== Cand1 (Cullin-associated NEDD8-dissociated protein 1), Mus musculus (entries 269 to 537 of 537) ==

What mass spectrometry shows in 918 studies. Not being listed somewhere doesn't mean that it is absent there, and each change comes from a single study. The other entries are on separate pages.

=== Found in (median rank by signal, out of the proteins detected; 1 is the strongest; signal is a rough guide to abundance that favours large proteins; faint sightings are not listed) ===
adipose tissue | #940 of 6500 (1 study)
bone marrow inflammatory monocytes | #970 of 6700 (1 study)
small intestine | #850 of 5200 (3 studies, 380 to 950)
peritoneal macrophages | #990 of 6800 (1 study)
kidney tubules | #940 of 6100 (2 studies, 390 to 1500)
cultured microglia | #1000 of 7000 (1 study)
glomerulus | #790 of 4200 (5 studies, 250 to 2400)
cornea | #390 of 1000 (2 studies, 270 to 500)
skin | #640 of 2600 (4 studies, 610 to 730)
gonadal adipose tissue | #990 of 6400 (1 study)
epididymal white adipose tissue | #920 of 5500 (4 studies, 340 to 1200)
subcutaneous white adipose tissue | #970 of 6100 (3 studies, 430 to 1100)
muscle-tendon junction | #730 of 3400 (1 study)
small cell lung cancer cells | #940 of 5700 (1 study)
bone marrow-derived macrophages | #750 of 3600 (13 studies, middle half 380 to 1000)
mammary tumor cells | #660 of 2800 (2 studies, 330 to 1000)
osteoclasts | #740 of 3400 (1 study)
cortical GFP-negative cells | #810 of 3900 (2 studies, 650 to 970)
induced regulatory T cells | #800 of 3800 (1 study)
C2C12 myotubes | #790 of 3700 (4 studies, 260 to 1300)
brain interstitial fluid | #300 of 510 (1 study)
forebrain excitatory neurons | #900 of 4700 (1 study)
kidney abscess (Mus musculus with Staphylococcus aureus) | #610 of 2100 (1 study)
kidney (Mus musculus with Mouse kidney parvovirus) | #610 of 2100 (1 study)
splenic red pulp macrophages | #1100 of 6400 (1 study)
bone marrow-derived dendritic cells (Mus musculus with Murine coronavirus) | #680 of 2600 (1 study)
brown adipose tissue | #890 of 4300 (11 studies, middle half 520 to 1000)
embryonic heart ventricle | #310 of 500 (1 study)
Hepa 1-6 cells | #1100 of 6100 (2 studies, 620 to 1600)
γδT17 cells | #1100 of 6100 (1 study)
primary hepatocytes | #980 of 4900 (2 studies, 900 to 1100)
pancreatic epithelial cells | #1000 of 5400 (1 study)
Hoxb8 progenitor cells | #970 of 4800 (1 study)
GT1-7 cells | #860 of 3700 (1 study)
bone marrow stromal cells | #400 of 800 (1 study)
EpH4 cells | #600 of 1800 (1 study)
heart left ventricle | #770 of 2900 (7 studies, 280 to 1200)
heart infarct border zone | #780 of 2900 (1 study)
right ventricle | #1000 of 4800 (4 studies, 810 to 1600)
blood myeloid cells | #1100 of 6000 (1 study)
intestine | #1200 of 6000 (4 studies, 280 to 1800)
hepatocytes | #980 of 3900 (5 studies, 290 to 2200)
abscess interface (Mus musculus with Staphylococcus aureus) | #740 of 2200 (1 study)
bone marrow-derived dendritic cells | #840 of 2900 (2 studies, 770 to 920)
prostate | #890 of 3100 (2 studies)
J774A.1 cells | #1200 of 5900 (1 study)
heart | #1000 of 3700 (31 studies, middle half 760 to 1500)
left ventricle | #1100 of 4800 (5 studies, 730 to 1600)
type II pneumocytes | #660 of 1600 (1 study)
soleus muscle | #1100 of 4200 (7 studies, 170 to 1600)
cochlea | #600 of 1300 (1 study)
hematopoietic progenitor cells | #1400 of 6600 (1 study)
Hoxb8-derived macrophages | #1200 of 5100 (2 studies, 1100 to 1300)
cerebral microvessels | #810 of 2300 (1 study)
LSK hematopoietic stem and progenitor cells | #670 of 1500 (1 study)
kidney cortex | #720 of 1700 (2 studies, 660 to 780)
pancreatic cancer organoids | #1300 of 5100 (1 study)
blood plasma | #680 of 1400 (3 studies, 680 to 960)
small intestine epithelium | #1200 of 4200 (2 studies, 1000 to 1300)
skeletal muscle fibers | #800 of 1800 (1 study)
skeletal muscle | #1200 of 3600 (13 studies, middle half 980 to 1500)
Purkinje cells | #1000 of 2600 (1 study)
forearm bone | #1600 of 6400 (1 study)
C2C12 myoblasts | #830 of 1700 (1 study)
rectus femoris muscle | #1100 of 2700 (1 study)
gastrocnemius muscle | #1300 of 3800 (4 studies, 700 to 1500)
calvaria | #1400 of 4600 (1 study)
Hoxb8-derived neutrophils | #1300 of 3900 (1 study)
tibialis anterior muscle | #1200 of 3000 (1 study)
ileum (Mus musculus with Schistosoma mansoni) | #700 of 1100 (1 study)
monocytic MDSCs | #930 of 1900 (1 study)
ascites | #830 of 1500 (2 studies, 700 to 960)
pelvis | #1700 of 6100 (1 study)
quadriceps muscle | #1400 of 4000 (3 studies, 530 to 2800)
cecal submucosal edema | #990 of 2100 (1 study)
colonic mucus | #870 of 1500 (1 study)
bone marrow-derived macrophages (Mus musculus with Mycobacterium avium) | #1000 of 2100 (1 study)
femur | #1800 of 6200 (1 study)
saliva | #1200 of 2700 (1 study)
flexor digitorum brevis muscle | #940 of 1700 (1 study)
pulmonary artery smooth muscle cells | #1100 of 2200 (1 study)
cerebrospinal fluid | #1100 of 1900 (2 studies, 900 to 1400)
colon crypt stem cells | #1100 of 1600 (1 study)
colon absorptive progenitor cells | #1100 of 1600 (1 study)
liver-recruited macrophages | #2200 of 4600 (1 study)
hippocampal graft (Homo sapiens with Mus musculus) | #4100 of 7600 (1 study)

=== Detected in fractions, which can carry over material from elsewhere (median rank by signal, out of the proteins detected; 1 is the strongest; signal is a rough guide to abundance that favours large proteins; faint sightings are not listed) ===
embryonic fibroblasts, chromatin gradient fraction 4 | #23 of 1900 (1 study)
testis, 80S ribosomes | #44 of 1400 (1 study)
dermal microvascular endothelial cells, extracellular vesicles | #79 of 3300 (1 study)
primary myoblasts, cytoplasm | #91 of 3800 (1 study)
TKE2 cells, extracellular vesicles | #55 of 1200 (1 study)
pancreatic cancer cells, culture medium | #100 of 2800 (1 study)
cortical cultures, culture medium (Mus musculus with Human alphaherpesvirus 1) | #110 of 2600 (1 study)
Renca cells, extracellular vesicles | #66 of 840 (1 study)
brain, synaptic vesicles | #130 of 3100 (1 study)
SCLC cells, extracellular vesicles | #110 of 2300 (1 study)
brain, synaptoneurosomes | #160 of 4300 (1 study)
embryonic fibroblasts, cytoplasm | #110 of 2000 (1 study)
hippocampus, cytosol | #230 of 7800 (1 study)
hippocampus, FACS-sorted mossy fiber synaptosomes | #130 of 2400 (1 study)
C2C12 cells, cytoplasm | #220 of 6900 (1 study)
striatum, synaptosomes | #240 of 7800 (1 study)
cortical cultures, culture medium | #140 of 2500 (1 study)
small intestine, extracellular vesicles | #82 of 900 (1 study)
epiblast stem cells, chromatin | #180 of 4000 (1 study)
cerebral cortex, cytosol | #260 of 8200 (1 study)
astrocytes, culture medium | #180 of 3400 (1 study)
early differentiated embryonic stem cells, chromatin | #200 of 4200 (1 study)
retina outer nuclear layer, outer nuclear layer | #170 of 3200 (1 study)
embryonic stem cells, cytosol | #180 of 3300 (1 study)
MC3T3-E1 osteoblasts, extracellular vesicles | #78 of 650 (1 study)
embryonic stem cells, chromatin | #190 of 3500 (3 studies, 130 to 740)
spinal cord, insoluble fraction | #200 of 3800 (1 study)
embryonic fibroblasts, chromatin gradient fraction 3 | #110 of 990 (1 study)
primary neurons, culture medium | #77 of 470 (1 study)
cerebral cortex, synaptoneurosomes | #270 of 5500 (2 studies, 200 to 340)
brain, membranes | #240 of 3900 (3 studies, 200 to 460)
cortical neurons, membranes | #170 of 1900 (1 study)
blood plasma, extracellular vesicles | #150 of 1500 (1 study)
cerebral cortex, synaptosomes | #310 of 6400 (2 studies, 180 to 440)
embryonic fibroblasts, membranes | #240 of 3700 (1 study)
liver, extracellular vesicles | #150 of 1400 (1 study)
retina photoreceptor segments, photoreceptor segments | #230 of 3000 (1 study)
bone marrow neutrophils, neutrophil extracellular traps (Mus musculus with SFTS virus) | #270 of 4200 (1 study)
cytotoxic T cells, extracellular vesicles | #110 of 590 (1 study)
cortical neuron neurites, neurites | #300 of 4500 (1 study)
brain, synaptosomes | #190 of 1800 (1 study)
liver, post-nuclear supernatant | #280 of 3800 (1 study)
retina, membranes | #240 of 2600 (2 studies, 98 to 380)
E0771 LM2 cells, plasma membrane | #270 of 3300 (1 study)
MC3T3-E1 cells, matrix vesicles | #190 of 1600 (1 study)
striatum synaptosomes, synaptosomes | #240 of 2500 (1 study)
pancreas, soluble fraction | #300 of 4000 (1 study)
MC38 cells, culture medium | #210 of 1800 (1 study)
forebrain, integral membranes | #220 of 1900 (1 study)
embryonic stem cells, nuclear extract | #300 of 3200 (2 studies, 270 to 320)
gastrocnemius muscle, soluble fraction | #370 of 4300 (1 study)
small intestinal epithelial cells, cytosol | #410 of 4900 (1 study)
T-cell blasts, T-cell immunological synaptosomes | #340 of 3300 (1 study)
neocortex, 80S ribosomes | #280 of 2200 (1 study)
synaptosomes | #320 of 3000 (1 study)
9091 pancreatic cancer cells, culture medium | #310 of 2700 (1 study)
hepatic stellate cells, cytosol | #340 of 3100 (1 study)
brain, amyloid plaques | #150 of 610 (1 study)
cerebral cortex, synaptic fraction | #250 of 1700 (1 study)
3T3-J2 fibroblasts, culture medium | #200 of 1100 (1 study)
MH-S cells, extracellular vesicles | #400 of 4300 (1 study)
frontal cortex, synaptosomes | #340 of 3000 (1 study)
bone marrow, cytoplasm | #540 of 7300 (1 study)
hippocampus, synaptosomes | #420 of 3900 (6 studies, 180 to 620)
liver, cytoplasm | #550 of 6600 (1 study)
pancreas, extracellular matrix-enriched fraction | #240 of 1200 (1 study)
brain, mitochondria | #360 of 2700 (2 studies, 330 to 380)
M1 myeloid leukemia cells, cell surface | #220 of 990 (1 study)
cortical neuron soma, soma | #530 of 5800 (1 study)
gonadal white adipocytes, culture medium | #580 of 6900 (1 study)
mesothelial cells, cytosol | #480 of 4200 (1 study)
lung, soluble fraction | #330 of 1900 (1 study)
brain and spinal cord, myelin | #500 of 4400 (1 study)
8661 pancreatic cancer cells, culture medium | #390 of 2600 (1 study)
brain, extracellular vesicles | #410 of 2900 (2 studies, 230 to 600)
lung, nuclear extract | #660 of 7400 (1 study)
urinary bladder, integral membranes | #330 of 1800 (1 study)
hippocampus, P2 membrane fraction | #420 of 2900 (1 study)
cancer-associated fibroblasts, culture medium | #460 of 3400 (1 study)
embryonic fibroblasts, culture medium | #380 of 2300 (2 studies, 210 to 550)
bone marrow neutrophils, neutrophil extracellular traps | #550 of 4600 (1 study)
cortical neurons, axons | #280 of 1100 (1 study)
Tm1 cells, culture medium | #250 of 940 (1 study)
intestinal organoids, mitochondria | #430 of 2700 (1 study)
brown adipose tissue, mitochondria | #540 of 4300 (1 study)
Melan-a cells, culture medium | #240 of 850 (1 study)
T-cell blasts, exosomes | #470 of 3100 (1 study)
placenta, extracellular vesicles | #300 of 1200 (1 study)
iKras PDAC cells, OOPS organic phase | #440 of 2600 (1 study)
lung, insoluble fraction | #390 of 2000 (1 study)
Neuro-2a cells, soluble fraction | #330 of 1300 (1 study)
striatum, synaptic mitochondria | #300 of 1000 (1 study)
lung, extracellular vesicles | #560 of 3600 (1 study)
inferior colliculus, synaptosome-enriched P2 fraction | #640 of 4700 (1 study)
hepatocytes, culture medium | #350 of 1400 (1 study)
C2C12 myotubes, culture medium | #330 of 1200 (1 study)
reprogrammed hepatocytes, culture medium | #390 of 1700 (1 study)
lung, integral membranes | #450 of 2200 (1 study)
heart, membranes | #700 of 4900 (1 study)
liver, extracellular matrix | #530 of 2800 (1 study)
heart left ventricle, soluble fraction | #630 of 3800 (1 study)
induced regulatory T cells, cell surface | #500 of 2400 (1 study)
mesothelial cells, membranes | #800 of 6000 (1 study)
striatum, synaptic membranes | #550 of 2400 (1 study)
brain microvessels, microvascular fragments | #1100 of 9100 (1 study)
stem cells, chromatin | #750 of 4300 (1 study)
embryonic stem cells, mitotic chromosomes | #700 of 3100 (1 study)
kidney, extracted fraction | #600 of 2300 (1 study)
liver, nuclear extract | #1000 of 6500 (1 study)
embryonic stem cells, nucleus | #830 of 4200 (3 studies, 130 to 1300)
iKras PDAC cells, RNA-bound proteins (OOPS interface) | #670 of 2600 (1 study)
primary hepatocytes, culture medium | #700 of 2900 (1 study)
tail tendon, soluble fraction | #690 of 2600 (1 study)
pluripotent stem cells, chromatin | #1100 of 5600 (1 study)
bone marrow, membranes | #1400 of 8500 (1 study)
hepatic stellate cells, membranes | #980 of 3900 (1 study)
cerebellum, synaptic membranes | #870 of 3000 (1 study)
small intestinal epithelial cells, membranes | #1300 of 6400 (1 study)
kidney, nuclear extract | #1400 of 7200 (1 study)
brain endothelial cells, extracellular vesicles | #1200 of 4900 (1 study)
C2C12 cells, nucleus | #1400 of 5800 (1 study)

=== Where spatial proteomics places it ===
cytoplasm | liver

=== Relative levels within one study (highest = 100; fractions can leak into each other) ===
right atrium 100, left atrium 82, right ventricle 47, left ventricle 43
brain 100, liver 53, kidney 45
intestinal villus 100, intestinal smooth muscle 97, intestinal crypt (Paneth cell-enriched) 39
thymus 100, spleen 95, kidney 20, lung 11
tendon 100, muscle-tendon junction 71, skeletal muscle 39
brain 100, liver 56, kidney 49
brain 100, lung 64, stomach 48, spleen 43, down to skeletal muscle 7
dorsal spinal cord 100, dorsal root ganglion 53, sciatic nerve 51, paw skin 45
fractions of neural stem cells: cytosol 100, whole 55, nucleus 19
fractions of 4T1 cells: 2800 g pellet 100, large extracellular vesicles 87, blebbisomes 46, small extracellular vesicles 32, down to motile vesicles 18

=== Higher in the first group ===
heart tissue of mice; heterozygous Chchd10 mutant knock-in vs wild type: 1.3-fold (n=4)
oocytes isolated from mouse ovaries; postnatal day 15 vs day 10: 1.5-fold (n=6)
primary hepatocytes isolated from liver of adult male C57BL/6NTac mice and 2D-cultured vs liver of adult male C57BL/6NTac mice; 24 h 2D culture of primary hepatocytes vs whole liver: 2.9-fold (n=8)

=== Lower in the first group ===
blastocysts from C57BL/6J female x PWK/PhJ male mice, cultured in vitro from 8-cell embryos vs full-grown oocytes of C57BL/6J female mice; blastocyst vs full-grown oocyte: 1.9-fold (n=2)
blood plasma of haptoglobin-knockout mice; 12 days after Trypanosoma brucei brucei infection vs before infection, in haptoglobin-knockout mice: 2-fold (n=3)
EpCAM+ colonic epithelial cells sorted from distal colon of C57BL/6 mice; wild-type C. rodentium-attached cells (6 dpi) vs uninfected: 1.8-fold (n=3)
EpCAM+ colonic epithelial cells sorted from distal colon of C57BL/6 mice; CRM12 C. rodentium-attached cells (6 dpi) vs uninfected: 1.8-fold (n=3)
mouse embryonic fibroblasts and early iPSC colonies during reprogramming with Yamanaka factors; CYLD-deficient vs wild-type, day 3 of reprogramming: 1.9-fold (n=3)
mouse embryonic fibroblasts and early iPSC colonies during reprogramming with Yamanaka factors; CYLD-deficient vs wild-type, day 4 of reprogramming: 2.2-fold (n=3)
intestinal epithelial cells isolated from the colon of mice; wild-type Citrobacter rodentium infection vs uninfected: 1.4-fold (n=2)
mouse NIH-3T3 fibroblasts; valinomycin vs vehicle: 1.6-fold (n=3)
superior mesenteric artery of 14-week-old mice; smooth muscle-specific LRP1 knockout vs wild type: 2-fold (n=4)

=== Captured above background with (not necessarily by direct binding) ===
streptavidin pull-downs of biotinylated proteins from BV-2 mouse microglia expressing TurboID alone vs streptavidin pull-downs of biotinylated proteins from untransduced BV-2 mouse microglia; TurboID-expressing cells vs untransduced cells, both with biotin and PBS: 2.5-fold (n=3)
anti-GFP pull-downs from mouse CAD cells; GFP-Eps8 pull-down vs GFP alone, both untreated: quantified only in Eps8 untreated (n=5)
Strep-Tactin pull-downs from short-term expanded primary CD4+ T cells of mice; CD5-OST pull-down vs wild-type control pull-down, not stimulated: 120-fold (n=3)
Strep-Tactin pull-downs from short-term expanded primary CD4+ T cells of mice; CD5-OST pull-down vs wild-type control pull-down, anti-CD3 and anti-CD4 stimulation for 30 s: 310-fold (n=3)
Strep-Tactin pull-downs from short-term expanded primary CD4+ T cells of mice; CD5-OST pull-down vs wild-type control pull-down, anti-CD3 and anti-CD4 stimulation for 120 s: 99-fold (n=3)
Strep-Tactin pull-downs from short-term expanded primary CD4+ T cells of mice; CD5-OST pull-down vs wild-type control pull-down, anti-CD3 and anti-CD4 stimulation for 300 s: 170-fold (n=3)
Strep-Tactin pull-downs from short-term expanded primary CD4+ T cells of mice; CD5-OST pull-down vs wild-type control pull-down, pervanadate for 300 s: 190-fold (n=3)
Strep-Tactin pull-downs from primary CD4+ T cells of mice; CD2-OST pull-down vs untagged wild-type control, non-stimulated: 20-fold (n=3)
Strep-Tactin pull-downs from short-term expanded OT-I CD8+ T cells of mice; CD3ζ-OST pull-down vs untagged control, both stimulated with G4 for 30 s: 6-fold (n=3)
streptavidin pull-downs of biotin-tetrazine clicked proteins from mouse DC2.4 dendritic cells; 10 µM sterculic acid vs vehicle, no LPS: 2.7-fold (n=3)
streptavidin pull-downs of biotin-tetrazine clicked proteins from mouse DC2.4 dendritic cells; 10 µM sterculic acid vs vehicle, both after 100 ng/mL LPS for 24 h: 2.7-fold (n=3)
nuclear extracts of mouse embryonic stem cells incubated with beads; Klf2 pull-down vs control pull-down: 3.7-fold (n=2, technical repeats)
EU-RNA click-chemistry pull-downs from mouse embryonic stem cells; EU-labelled vs no-EU control, 0 h of NANOG degradation: quantified only in EU 0 h (n=3)
EU-RNA click-chemistry pull-downs from mouse embryonic stem cells; EU-labelled vs no-EU control, 2 h of NANOG degradation: quantified only in EU 2 h (n=3)
anti-GFP pull-downs from mouse MIN6 cells expressing GFP-liprin-α1 vs anti-GFP pull-downs from mouse MIN6 cells expressing GFP; GFP-liprin-α1 pull-down vs GFP alone, basal glucose: quantified only in Liprin basal (n=3)
anti-FLAG pull-downs from conditionally immortalized mouse podocytes (hsMPs) expressing 3XFLAG-tagged protein; 3XFLAG-TAZ pull-down vs 3XFLAG-Ruby pull-down: quantified only in TAZ bait (n=5)

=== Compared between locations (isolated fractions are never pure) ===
extracellular vesicles from mouse 4T1 breast cancer cells; MoVes vs small EVs: 1.6-fold lower (n=3)
extracellular vesicles from mouse 4T1 breast cancer cells; MoVes vs large EVs: 5.6-fold lower (n=3)
Mus musculus; brain capillary fraction vs whole brain lysate: 4.5-fold lower (n=4)
Mus musculus; isolated brain endothelial cells vs full brain tissue: 2.7-fold lower (n=4)
Mus musculus; cTECs vs mTECs: 1.3-fold higher (n=3)
Mus musculus; dorsal spinal cord vs dorsal root ganglia: 1.9-fold higher (n=6)
laser-capture microdissected regions of mouse small intestine; crypt region (Paneth cell-enriched) vs villi: 2.5-fold lower (n=3)
laser-capture microdissected regions of mouse small intestine; crypt region (Paneth cell-enriched) vs smooth muscle: 2.4-fold lower (n=3)
Mus musculus; kidney vs brain: 2.3-fold lower (n=2)
Mus musculus; kidney vs brain: 2.1-fold lower (n=2)
heart tissue of mice; left atrium vs left ventricle: 1.8-fold higher (n=3)
Mus musculus; liver vs brain: 1.9-fold lower (n=2)
Mus musculus; liver vs brain: 1.8-fold lower (n=2)
Mus musculus; lung vs kidney: 2-fold lower (n=3)
Mus musculus membranes; lung vs liver: 2.5-fold higher (n=3)
mouse neural stem cells; nucleus vs whole cell input: 3-fold lower (n=4)
mouse neural stem cells; nucleus vs cytosol: 5.4-fold lower (n=4)
heart tissue of mice; right atrium vs right ventricle: 2-fold higher (n=3)
Mus musculus; epithelial cell-enriched fraction vs whole jejunum tissue: 1.7-fold lower (n=9)
Mus musculus T-cell blasts; exosomes vs parental cell lysate: 2.7-fold higher (n=3)
soleus muscle of mice, dissected into parts; tendon vs central muscle: 2.6-fold higher (n=4)

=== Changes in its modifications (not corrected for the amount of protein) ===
S1226 phosphorylation (Q6ZQ38): cultured hippocampal neurons from mouse embryos (DIV21); high KCl (56 mM, 5 min) vs low KCl (5.6 mM, 5 min): 1.5-fold higher (n=4)
S558 phosphorylation (Q6ZQ38): quiescent primary lung fibroblasts from mice, grown to confluence in culture; 32 °C vs 37 °C, both in 350 mOsm/l medium: 1.4-fold lower (n=2)